Intermediate cleaving peptidase 55 (ICP55), Saccharomyces cerevisiae [P40051]

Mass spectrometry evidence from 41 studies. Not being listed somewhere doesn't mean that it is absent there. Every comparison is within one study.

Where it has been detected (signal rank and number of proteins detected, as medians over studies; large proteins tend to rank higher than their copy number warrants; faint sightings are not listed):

- cultured cells [rank 2000 of 3800 (36 studies, middle half 1600 to 2400)]

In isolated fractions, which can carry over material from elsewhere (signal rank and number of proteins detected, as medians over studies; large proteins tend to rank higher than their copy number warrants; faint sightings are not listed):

- cultured cells, mitochondria [rank 320 of 2600 (5 studies, 270 to 950)]
- cultured cells, nucleus [rank 920 of 3400 (1 study)]

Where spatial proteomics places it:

- mitochondrion [yeast cells]

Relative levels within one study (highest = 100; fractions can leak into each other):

- fractions of cultured cells: 3,000 g pellet 100, 1,000 g pellet 77, 6,000 g pellet 26

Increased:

- desiccated and rehydrated soluble fraction vs total lysate — clarified lysate of Saccharomyces cerevisiae BY4742 cells from log-phase culture — 1.7-fold (n=3)

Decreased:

- 37 °C vs 23 °C in wild type — mitochondria isolated from Saccharomyces cerevisiae YPH499 cells — 2.5-fold (n=4)